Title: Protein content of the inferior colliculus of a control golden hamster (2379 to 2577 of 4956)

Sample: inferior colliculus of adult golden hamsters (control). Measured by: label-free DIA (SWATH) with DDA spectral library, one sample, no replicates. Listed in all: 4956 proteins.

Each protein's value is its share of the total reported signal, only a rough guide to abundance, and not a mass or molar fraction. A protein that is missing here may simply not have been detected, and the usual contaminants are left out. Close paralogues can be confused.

• Aifm3 – Apoptosis-inducing factor 3; 11 ppm
• A0A3Q0D6A4; 11 ppm
• Zfyve1 – Zinc finger FYVE domain-containing protein 1; 11 ppm
• A0A1U8C524; 11 ppm
• Itgb8 – Integrin beta; 11 ppm
• A0A1U8CUP3; 11 ppm
• Rdh11 – NADP-retinol dehydrogenase; 11 ppm
• A0A3Q0CDM6; 11 ppm
• A0A3Q0CKB0; 11 ppm
• Tnfaip8 – Tumor necrosis factor alpha-induced protein 8; 11 ppm
• Sgsm1 – Small G protein signaling modulator 1 isoform X1; 11 ppm
• Tmem35a – Novel acetylcholine receptor chaperone; 11 ppm
• Lamtor1 – Ragulator complex protein LAMTOR1; 11 ppm
• Rbm8a – RNA-binding protein 8A; 11 ppm
• Xpo5 – Exportin-5; 11 ppm
• Slc8a2 – Sodium/calcium exchanger 2; 11 ppm
• Nek7 – NEK6-subfamily protein kinase; 11 ppm
• A0A3Q0CWW8; 11 ppm
• Dgkq – Diacylglycerol kinase; 11 ppm
• Fahd1 – Oxaloacetate tautomerase FAHD1, mitochondrial; 11 ppm
• Wfs1 – Wolframin; 11 ppm
• Plch2 – Phosphoinositide phospholipase C; 11 ppm
• Cnnm2 – Metal transporter; 11 ppm
• Adgrl3 – Adhesion G protein-coupled receptor L3; 11 ppm
• Htd2 – Hydroxyacyl-thioester dehydratase type 2, mitochondrial; 11 ppm
• LOC101830689 – Pre-mRNA-splicing factor ISY1 homolog; 11 ppm
• Rpl10l – 60S ribosomal protein L10-like; 11 ppm
• A0A3Q0DAB4; 11 ppm
• Gipc1 – PDZ domain-containing protein GIPC1; 11 ppm
• A0A3Q0CDA5; 11 ppm
• Gpc5 – Glypican-5 isoform X1; 11 ppm
• A0A3Q0CR28; 11 ppm
• Apool – MICOS complex subunit; 11 ppm
• Plcl2 – Phosphoinositide phospholipase C; 11 ppm
• Eif3m – Eukaryotic translation initiation factor 3 subunit M; 11 ppm
• Mrpl37 – Large ribosomal subunit protein mL37; 11 ppm
• A0A3Q0CWF9; 11 ppm
• Eif3j – Eukaryotic translation initiation factor 3 subunit J; 11 ppm
• Rapgef4 – Rap guanine nucleotide exchange factor 4; 11 ppm
• Ro60 – RNA-binding protein RO60; 11 ppm
• LOC101841957 – Deoxyuridine 5'-triphosphate nucleotidohydrolase; 11 ppm
• Purb – Transcriptional activator protein Pur-beta; 11 ppm
• A0A3Q0CG49; 11 ppm
• Tpm1 – Tropomyosin alpha-1 chain isoform X16; 11 ppm
• Diaph1 – Protein diaphanous homolog 1 isoform X3; 11 ppm
• Cdk5rap3 – CDK5 regulatory subunit-associated protein 3; 11 ppm
• Elapor2 – Endosome/lysosome-associated apoptosis and autophagy regulator family member 2 isoform X1; 11 ppm
• A0A3Q0CZA9; 11 ppm
• Sik3 – non-specific serine/threonine protein kinase; 11 ppm
• Vps16 – Vacuolar protein sorting-associated protein 16 homolog; 11 ppm
• Mcat – Malonyl-CoA-acyl carrier protein transacylase, mitochondrial; 11 ppm
• A0A3Q0CGK2; 11 ppm
• A0A3Q0D1N6; 11 ppm
• A0A3Q0CNZ7; 11 ppm
• A0A3Q0D5Z1; 11 ppm
• Elac2 – Zinc phosphodiesterase ELAC protein 2; 11 ppm
• Ddhd2 – phospholipase DDHD2 isoform X2; 11 ppm
• Lamp2 – Lysosome-associated membrane glycoprotein 2; 11 ppm
• Cpeb3 – cytoplasmic polyadenylation element-binding protein 3 isoform X1; 11 ppm
• Anp32b – Acidic leucine-rich nuclear phosphoprotein 32 family member; 11 ppm
• A0A1U7QF81; 11 ppm
• LOC101844135 – Mitochondrial import inner membrane translocase subunit TIM23; 11 ppm
• Bub3 – Mitotic checkpoint protein BUB3; 11 ppm
• Dnajc13 – DnaJ homolog subfamily C member 13 isoform X1; 11 ppm
• Anxa1 – Annexin; 11 ppm
• Pdpk1 – 3-phosphoinositide-dependent protein kinase 1; 11 ppm
• Evi5l – EVI5-like protein isoform X2; 11 ppm
• Cisd2 – CDGSH iron-sulfur domain-containing protein 2; 11 ppm
• Galm – Aldose 1-epimerase; 11 ppm
• Csk – Tyrosine-protein kinase; 11 ppm
• A0A1U7R2S5; 11 ppm
• A0A3Q0D333; 11 ppm
• Myof – Myoferlin; 11 ppm
• Rps6ka2 – Ribosomal protein S6 kinase; 11 ppm
• Top2b – DNA topoisomerase 2; 11 ppm
• Gsdme – Gasdermin-E; 11 ppm
• Cds2 – Phosphatidate cytidylyltransferase; 11 ppm
• Srgap2 – SLIT-ROBO Rho GTPase-activating protein 2; 11 ppm
• Tph2 – Tryptophan 5-hydroxylase 2; 11 ppm
• A0A1U7QUK5; 11 ppm
• LOC101831582 – E2 ubiquitin-conjugating enzyme; 11 ppm
• Slc25a51 – Mitochondrial nicotinamide adenine dinucleotide transporter SLC25A51; 11 ppm
• Opa3 – Optic atrophy 3 protein isoform X2; 11 ppm
• Cep170 – Centrosomal protein of 170 kDa; 11 ppm
• A0A1U8C2S8; 11 ppm
• Celsr2 – Cadherin EGF LAG seven-pass G-type receptor 2 isoform X1; 11 ppm
• Wdr82 – WD repeat-containing protein 82; 11 ppm
• Csnk1g3 – non-specific serine/threonine protein kinase; 11 ppm
• A0A3Q0D5S4; 11 ppm
• A0A3Q0CG72; 11 ppm
• Srrm2 – Serine/arginine repetitive matrix protein 2 isoform X2; 10 ppm
• LOC101833884 – Acidic fibroblast growth factor intracellular-binding protein isoform X2; 10 ppm
• Coq9 – Ubiquinone biosynthesis protein; 10 ppm
• Sart3 – Squamous cell carcinoma antigen recognized by T-cells 3 isoform X2; 10 ppm
• A0A3Q0D454; 10 ppm
• A0A1U7RK38; 10 ppm
• Wdr45 – WD repeat domain phosphoinositide-interacting protein 4; 10 ppm
• A0A3Q0CZB1; 10 ppm
• Stx16 – Syntaxin-16; 10 ppm
• Tubgcp2 – Gamma-tubulin complex component; 10 ppm
• Msi2 – RNA-binding protein Musashi homolog 2; 10 ppm
• Dtx3 – E3 ubiquitin-protein ligase; 10 ppm
• Tsnax – Translin-associated protein X; 10 ppm
• Akt1 – RAC-alpha serine/threonine-protein kinase; 10 ppm
• Ado – 2-aminoethanethiol dioxygenase; 10 ppm
• Atp2a3 – Calcium-transporting ATPase; 10 ppm
• A0A3Q0D4Q8; 10 ppm
• Serbp1 – Plasminogen activator inhibitor 1 RNA-binding protein isoform X2; 10 ppm
• Sec11c – Signal peptidase complex catalytic subunit SEC11; 10 ppm
• LOC101833521 – Sarcolemmal membrane-associated protein; 10 ppm
• A0A1U7QK60; 10 ppm
• Prkag1 – 5'-AMP-activated protein kinase subunit gamma-1; 10 ppm
• Wipf2 – WAS/WASL-interacting protein family member 2; 10 ppm
• Trnt1 – CCA tRNA nucleotidyltransferase 1, mitochondrial; 10 ppm
• Clic1 – Chloride intracellular channel protein; 10 ppm
• Lactb – Serine beta-lactamase-like protein LACTB, mitochondrial; 10 ppm
• Banf1 – Barrier-to-autointegration factor; 10 ppm
• A0A1U7Q8I6; 10 ppm
• Cdc16 – Cell division cycle protein 16 homolog isoform X1; 10 ppm
• Cpox – Oxygen-dependent coproporphyrinogen-III oxidase, mitochondrial; 10 ppm
• A0A1U7QAG4; 10 ppm
• Vps8 – Vacuolar protein sorting-associated protein 8 homolog; 10 ppm
• Cc2d1a – Coiled-coil and C2 domain-containing protein 1A; 10 ppm
• Dcps – m7GpppX diphosphatase; 10 ppm
• Gmpr – GMP reductase; 10 ppm
• LOC101843260 – RNA-binding protein 14; 10 ppm
• Gorasp2 – Golgi reassembly-stacking protein 2 isoform X1; 10 ppm
• Anp32e – Acidic leucine-rich nuclear phosphoprotein 32 family member; 10 ppm
• Osbpl7 – Oxysterol-binding protein; 10 ppm
• A0A3Q0D281; 10 ppm
• Adprs – ADP-ribosylhydrolase ARH3; 10 ppm
• Stk32c – Serine/threonine-protein kinase 32C; 10 ppm
• A0A3Q0CKV6; 10 ppm
• Map1s – Microtubule-associated protein 1S isoform X2; 10 ppm
• A0A3Q0D8L8; 10 ppm
• Ufsp2 – Ufm1-specific protease 2; 10 ppm
• A0A3Q0CKQ4; 10 ppm
• Ssrp1 – FACT complex subunit SSRP1; 10 ppm
• Abhd6 – Monoacylglycerol lipase ABHD6; 10 ppm
• Cnksr2 – Connector enhancer of kinase suppressor of ras 2; 10 ppm
• A0A3Q0D0E0; 9.9 ppm
• A0A3Q0DGC2; 9.9 ppm
• Gpsm1 – G-protein-signaling modulator 1; 9.9 ppm
• A0A3Q0DAL4; 9.9 ppm
• Ube4a – Ubiquitin conjugation factor E4; 9.9 ppm
• A0A3Q0D4E8; 9.9 ppm
• Fmnl2 – Formin-like protein 2 isoform X7; 9.9 ppm
• A0A1U7RGT0; 9.8 ppm
• Ftl – Ferritin; 9.8 ppm
• Ankrd29 – Ankyrin repeat domain-containing protein 29 isoform X1; 9.8 ppm
• A0A1U8BJK2; 9.8 ppm
• A0A1U8CN21; 9.8 ppm
• Chmp1a – Charged multivesicular body protein 1a; 9.7 ppm
• Rell2 – RELT-like protein 2; 9.7 ppm
• Dgkb – Diacylglycerol kinase; 9.7 ppm
• A0A3Q0CV47; 9.7 ppm
• Edem3 – alpha-1,2-Mannosidase; 9.7 ppm
• A0A3Q0DE74; 9.7 ppm
• A0A3Q0DBY1; 9.7 ppm
• Tmx4 – Thioredoxin-related transmembrane protein 4; 9.7 ppm
• A0A3Q0DCP7; 9.7 ppm
• Ptk2b – Protein-tyrosine kinase 2-beta; 9.7 ppm
• Pgam5 – Serine/threonine-protein phosphatase PGAM5, mitochondrial; 9.7 ppm
• Avl9 – Late secretory pathway protein AVL9 homolog isoform X1; 9.7 ppm
• Wars2 – Tryptophan--tRNA ligase, mitochondrial; 9.7 ppm
• Chmp2a – Charged multivesicular body protein 2a; 9.6 ppm
• A0A1U7QWZ9; 9.6 ppm
• Pde4b – Phosphodiesterase; 9.6 ppm
• Tars2 – Threonine--tRNA ligase, mitochondrial; 9.6 ppm
• Nudt5 – ADP-sugar pyrophosphatase; 9.6 ppm
• Lamtor3 – Ragulator complex protein LAMTOR3; 9.6 ppm
• Lztfl1 – Leucine zipper transcription factor-like protein 1; 9.5 ppm
• Srrt – Serrate RNA effector molecule homolog; 9.5 ppm
• LOC101830285 – c-Myc-binding protein; 9.5 ppm
• Stk11 – Serine/threonine-protein kinase STK11; 9.5 ppm
• Ercc4 – DNA repair endonuclease XPF; 9.5 ppm
• Magee1 – Melanoma-associated antigen E1; 9.5 ppm
• Esam – Endothelial cell-selective adhesion molecule; 9.5 ppm
• A0A1U7R384; 9.4 ppm
• A0A1U7R3E7; 9.4 ppm
• Rpl32 – 60S ribosomal protein L32; 9.4 ppm
• A0A3Q0D7E0; 9.4 ppm
• Stk38l – non-specific serine/threonine protein kinase; 9.4 ppm
• Ralbp1 – RalA-binding protein 1; 9.4 ppm
• Mast1 – non-specific serine/threonine protein kinase; 9.4 ppm
• Impdh1 – Inosine-5'-monophosphate dehydrogenase; 9.4 ppm
• Usp4 – Ubiquitin carboxyl-terminal hydrolase; 9.4 ppm
• A0A3Q0CN08; 9.4 ppm
• A0A3Q0CYD2; 9.4 ppm
• Stim1 – Stromal interaction molecule 1 isoform X1; 9.3 ppm
• Thumpd1 – THUMP domain-containing protein 1; 9.3 ppm
• Cbr4 – 3-oxoacyl-[acyl-carrier-protein] reductase; 9.3 ppm
• Atcay – Caytaxin; 9.3 ppm
• A0A3Q0CCT9; 9.3 ppm
• A0A3Q0D1L1; 9.3 ppm
• Guk1 – Guanylate kinase; 9.2 ppm
• Slc17a7 – Vesicular glutamate transporter 1; 9.2 ppm
• A0A3Q0CJM4; 9.2 ppm
• Strn4 – Striatin-4; 9.2 ppm